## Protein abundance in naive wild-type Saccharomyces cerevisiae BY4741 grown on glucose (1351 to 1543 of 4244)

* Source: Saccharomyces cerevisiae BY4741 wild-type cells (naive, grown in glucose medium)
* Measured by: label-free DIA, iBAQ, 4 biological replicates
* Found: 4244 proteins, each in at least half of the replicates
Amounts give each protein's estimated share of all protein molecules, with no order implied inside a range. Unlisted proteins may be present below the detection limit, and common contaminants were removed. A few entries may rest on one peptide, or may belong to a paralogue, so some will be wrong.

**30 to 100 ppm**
* Protein BFR2 (BFR2) [Q06631]
* Chitin biosynthesis protein CHS5 (CHS5) [Q12114]
* Histone H2A.Z-specific chaperone CHZ1 (CHZ1) [P40019]
* Serine/threonine-protein phosphatase 2B catalytic subunit A1 (CNA1) [P23287]
* Pre-mRNA-splicing factor CWC15 (CWC15) [Q03772]
* Mitochondrial dicarboxylate transporter (DIC1) [Q06143]
* Exosome complex exonuclease DIS3 (DIS3) [Q08162]
* 2-deoxyglucose-6-phosphate phosphatase 2 (DOG2) [P38773]
* ER membrane protein complex subunit 1 (EMC1) [P25574]
* Epsin-2 (ENT2) [Q05785]
* ER-derived vesicles protein ERV14 (ERV14) [P53173]
* Exocyst complex component EXO84 (EXO84) [P38261]
* tRNA (adenine(58)-N(1))-methyltransferase non-catalytic subunit TRM6 (GCD10) [P41814]
* Translation initiation factor eIF2B subunit alpha (GCN3) [P14741]
* 1-(5-phosphoribosyl)-5-[(5-phosphoribosylamino)methylideneamino] imidazole-4-carboxamide isomerase (HIS6) [P40545]
* mRNA stability protein IGO2 (IGO2) [Q9P305]
* LSM complex subunit LSM4 (LSM4) [P40070]
* Elongation factor G, mitochondrial (MEF1) [P25039]
* mRNA export factor MEX67 (MEX67) [Q99257]
* MICOS complex subunit MIC60 (MIC60) [P36112]
* Myosin-2 (MYO2) [P19524]
* Nucleoporin NUP53 (NUP53) [Q03790]
* Oxysterol-binding protein homolog 2 (OSH2) [Q12451]
* OTU domain-containing protein 2 (OTU2) [P38747]
* Ribosome biogenesis ATPase RIX7 (RIX7) [Q07844]
* Protein arginine N-methyltransferase 2 (RMT2) [Q03305]
* DNA-directed RNA polymerase III subunit RPC5 (RPC37) [P36121]
* Exosome complex component RRP4 (RRP4) [P38792]
* Exosome complex component RRP45 (RRP45) [Q05636]
* Regulator of Ty1 transposition protein 103 (RTT103) [Q05543]
* Guanine nucleotide-binding protein subunit gamma (STE18) [P18852]
* Protein SUR7 (SUR7) [P54003]
* Carboxypeptidase Y inhibitor (TFS1) [P14306]
* Ubiquitin-conjugating enzyme E2 6 (UBC6) [P33296]
* U3 small nucleolar RNA-associated protein 7 (UTP7) [P40055]
* t-SNARE VTI1 (VTI1) [Q04338]
* UPF0303 protein YBR137W (YBR137W) [P38276]

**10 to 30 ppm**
* Alpha1-proteinase inhibitor-degradation deficient protein 37 (ADD37) [Q03233]
* Accumulation of dyads protein 2 (ADY2) [P25613]
* Aldehyde dehydrogenase [NAD(P)+] 2 (ALD3) [P54114]
* NADPH-dependent 1-acyldihydroxyacetone phosphate reductase (AYR1) [P40471]
* Kynureninase (BNA5) [Q05979]
* E3 ubiquitin-protein ligase BRE1 (BRE1) [Q07457]
* 18S rRNA (guanine(1575)-N(7))-methyltransferase (BUD23) [P25627]
* Negative cofactor 2 complex subunit alpha (BUR6) [P40096]
* Phosphopantothenate--cysteine ligase CAB2 (CAB2) [P40506]
* Cell wall mannoprotein CIS3 (CIS3) [P47001]
* Vacuolar zinc transporter COT1 (COT1) [P32798]
* Peptidyl-prolyl cis-trans isomerase CYP7 (CPR7) [P47103]
* Endochitinase (CTS1) [P29029]
* Coupling of ubiquitin conjugation to ER degradation protein 1 (CUE1) [P38428]
* Mannosyl-oligosaccharide glucosidase (CWH41) [P53008]
* Damage response protein 1 (DAP1) [Q12091]
* ATP-dependent RNA helicase DBP10 (DBP10) [Q12389]
* Broad-range acid phosphatase DET1 (DET1) [Q99288]
* DER1-like family member protein 1 (DFM1) [Q12743]
* Down-regulator of invasive growth 1 (DIG1) [Q03063]
* Spore wall maturation protein DIT1 (DIT1) [P21623]
* 2-(3-amino-3-carboxypropyl)histidine synthase subunit 1 (DPH1) [P40487]
* Probable di- and tripeptidase DUG2 (DUG2) [P38149]
* tRNA-dihydrouridine(47) synthase [NAD(P)(+)] (DUS3) [Q06053]
* Inactive metallocarboxypeptidase ECM14 (ECM14) [P38836]
* Probable ATP-dependent RNA helicase DHR1 (ECM16) [Q04217]
* C-22 sterol desaturase ERG5 (ERG5) [P54781]
* Phosphomevalonate kinase (ERG8) [P24521]
* Pre-rRNA-processing protein ESF2 (ESF2) [P53743]
* Ferulic acid decarboxylase 1 (FDC1) [Q03034]
* Mitochondrial fission 1 protein (FIS1) [P40515]
* Putative Xaa-Pro aminopeptidase FRA1 (FRA1) [Q07825]
* Ferric/cupric reductase transmembrane component 1 (FRE1) [P32791]
* Translation initiation factor eIF2B subunit gamma (GCD1) [P09032]
* Glycine dehydrogenase (decarboxylating), mitochondrial (GCV2) [P49095]
* Golgi to ER traffic protein 1 (GET1) [P53192]
* High-affinity glutamine permease (GNP1) [P48813]
* Glucose N-acetyltransferase 1 (GNT1) [Q12096]
* Golgi SNAP receptor complex member 1 (GOS1) [P38736]
* GPI transamidase component GPI16 (GPI16) [P38875]
* Monothiol glutaredoxin-7 (GRX7) [P38068]
* Cell wall mannoprotein HSP150 (HSP150) [P32478]
* High temperature lethal protein 1 (HTL1) [Q9URQ5]
* Isoamyl acetate-hydrolyzing esterase (IAH1) [P41734]
* Large ribosomal subunit protein mL49 (IMG2) [P25642]
* Iron sulfur cluster assembly protein 2, mitochondrial (ISU2) [Q12056]
* Phospholipid-transporting ATPase accessory subunit LEM3 (LEM3) [P42838]
* 2-isopropylmalate synthase 2, mitochondrial (LEU9) [Q12166]
* ATP-dependent RNA helicase MAK5 (MAK5) [P38112]
* DNA replication licensing factor MCM3 (MCM3) [P24279]
* Methylthioribulose-1-phosphate dehydratase (MDE1) [P47095]
* Signal transduction protein MDG1 (MDG1) [P53885]
* Sulfite reductase [NADPH] subunit beta (MET5) [P47169]
* Post-transcriptional regulator MKT1 (MKT1) [P40850]
* Small ribosomal subunit protein mS37 (MRP10) [O75012]
* Large ribosomal subunit protein mL50 (MRPL13) [Q02204]
* DNA mismatch repair protein MSH6 (MSH6) [Q03834]
* ATP-dependent RNA helicase MSS116, mitochondrial (MSS116) [P15424]
* mRNA transport regulator MTR2 (MTR2) [P34232]
* Myosin-5 (MYO5) [Q04439]
* N-alpha-acetyltransferase NAT5 (NAT5) [Q08689]
* Negative cofactor 2 complex subunit beta (NCB2) [Q92317]
* Carbonic anhydrase (NCE103) [P53615]
* External NADH-ubiquinone oxidoreductase 1, mitochondrial (NDE1) [P40215]
* Nucleolar protein NET1 (NET1) [P47035]
* Nucleoporin NIC96 (NIC96) [P34077]
* ATP-dependent (S)-NAD(P)H-hydrate dehydratase (NNR2) [P36059]
* Protein N-terminal and lysine N-methyltransferase EFM7 (NNT1) [Q05874]
* 20S-pre-rRNA D-site endonuclease NOB1 (NOB1) [Q08444]
* Nucleolar complex protein 14 (NOP14) [Q99207]
* Ribosome biogenesis protein NOP53 (NOP53) [Q12080]
* 60S ribosome subunit biogenesis protein NOP8 (NOP8) [Q08287]
* Nucleolar protein 9 (NOP9) [P47077]
* NAD-capped RNA hydrolase NPY1 (NPY1) [P53164]
* Pre-mRNA-splicing factor NTC20 (NTC20) [P38302]
* Cytosolic neutral trehalase (NTH1) [P32356]
* Nuclear migration protein NUM1 (NUM1) [Q00402]
* Nucleoporin NUP49/NSP49 (NUP49) [Q02199]
* Nucleoporin NUP82 (NUP82) [P40368]
* Pantoate--beta-alanine ligase (PAN6) [P40459]
* Proteasome chaperone 1 (PBA1) [Q05778]
* Uncharacterized oxidoreductase YNL181W (PBR1) [P53878]
* Protein PET10 (PET10) [P36139]
* Low-affinity phosphate transporter PHO91 (PHO91) [P27514]
* CDP-diacylglycerol--inositol 3-phosphatidyltransferase (PIS1) [P06197]
* Calcium-transporting ATPase 1 (PMR1) [P13586]
* Cerevisin (PRB1) [P09232]
* Pre-mRNA-processing factor 19 (PRP19) [P32523]
* Peptidyl-tRNA hydrolase 2 (PTH2) [P34222]
* tRNA pseudouridine synthase 4 (PUS4) [P48567]
* Peroxisomal protein 2 (PXP2) [P47148]
* Protein PXR1 (PXR1) [P53335]
* Cytochrome b-c1 complex subunit 7, mitochondrial (QCR7) [P00128]
* 5'-3' exoribonuclease 2 (RAT1) [Q02792]
* DNA-binding protein REB1 (REB1) [P21538]
* Protein RER1 (RER1) [P25560]
* RNA exonuclease 4 (REX4) [Q08237]
* Replication factor C subunit 4 (RFC4) [P40339]
* DNA-directed RNA polymerase III subunit RPC10 (RPC11) [Q04307]
* Large ribosomal subunit protein eL15B (RPL15B) [P54780]
* Ribosome quality control complex subunit 2 (RQC2) [Q12532]
* Exosome complex component RRP42 (RRP42) [Q12277]
* Restriction of telomere capping protein 3 (RTC3) [P38804]
* NEDD8-like protein RUB1 (RUB1) [Q03919]
* Protein SDA1 (SDA1) [P53313]
* Succinate dehydrogenase assembly factor 3, mitochondrial (SDH7) [Q04401]
* Ribosome maturation protein SDO1 (SDO1) [Q07953]
* Protein SDS23 (SDS23) [P53172]
* COPII coat assembly protein SEC16 (SEC16) [P48415]
* ADP-ribosylation factor guanine nucleotide-exchange factor SEC7 (SEC7) [P11075]
* Probable secreted beta-glucosidase SIM1 (SIM1) [P40472]
* Phosphopantothenoylcysteine decarboxylase subunit SIS2 (SIS2) [P36024]
* Small nuclear ribonucleoprotein Sm D3 (SMD3) [P43321]
* Ribonucleotide reductase inhibitor protein SML1 (SML1) [Q04964]
* HSP70 co-chaperone SNL1 (SNL1) [P40548]
* Protein SNQ2 (SNQ2) [P32568]
* Sorting nexin-3 (SNX3) [Q08826]
* Signal peptidase complex subunit 1 (SPC1) [P46965]
* DASH complex subunit SPC19 (SPC19) [Q03954]
* Signal peptidase complex subunit 2 (SPC2) [Q04969]
* Signal peptidase complex subunit 3 (SPC3) [Q12133]
* Mediator of RNA polymerase II transcription subunit 20 (SRB2) [P34162]
* Signal recognition particle receptor subunit beta (SRP102) [P36057]
* Ribosome biogenesis protein SSF1 (SSF1) [P38789]
* Nuclear protein STH1/NPS1 (STH1) [P32597]
* Nuclear cap-binding protein complex subunit 1 (STO1) [P34160]
* SAGA complex/transcription factor TFIID complex subunit TAF6 (TAF6) [P53040]
* Tricalbin-1 (TCB1) [Q12466]
* Protein TED1 (TED1) [P40533]
* ATP synthase subunit e, mitochondrial (TIM11) [P81449]
* Translation machinery-associated protein 64 (TMA64) [Q04600]
* DNA topoisomerase 2 (TOP2) [P06786]
* tRNA (carboxymethyluridine(34)-5-O)-methyltransferase (TRM9) [P49957]
* Transposon Ty1-OL Gag polyprotein (TY1A-OL) [Q92392]
* Ubiquitin carboxyl-terminal hydrolase 3 (UBP3) [Q01477]
* CTP synthase 2 (URA8) [P38627]
* U3 small nucleolar RNA-associated protein 11 (UTP11) [P34247]
* Ribosome biogenesis protein UTP30 (UTP30) [P36144]
* Vacuolar protein sorting-associated protein 29 (VPS29) [P38759]
* Xanthine phosphoribosyltransferase 1 (XPT1) [P47165]
* Uncharacterized protein YBR126W-A (YBR126W-A) [Q8TGU7]
* Metal resistance protein YCF1 (YCF1) [P39109]
* Uncharacterized protein YDR476C (YDR476C) [Q03362]
* Uncharacterized protein YER152C (YER152C) [P10356]
* Frataxin homolog, mitochondrial (YFH1) [Q07540]
* Uncharacterized protein YGR017W (YGR017W) [P53210]
* Uncharacterized protein YGR130C (YGR130C) [P53278]
* Uncharacterized GTP-binding protein YGR210C (YGR210C) [P42942]
* Uncharacterized protein YHR127W (YHR127W) [P38833]
* Uncharacterized protein YLR363W-A (YLR363W-A) [Q3E747]
* Putative methyltransferase YMR310C (YMR310C) [Q04867]
* Type 1 phosphatases regulator YPI1 (YPI1) [P43587]
* Serine/threonine-protein kinase YPK1 (YPK1) [P12688]
* GTP-binding protein YPT6 (YPT6) [Q99260]
* Ubiquitin carboxyl-terminal hydrolase YUH1 (YUH1) [P35127]
* Tyrosine-protein phosphatase YVH1 (YVH1) [Q02256]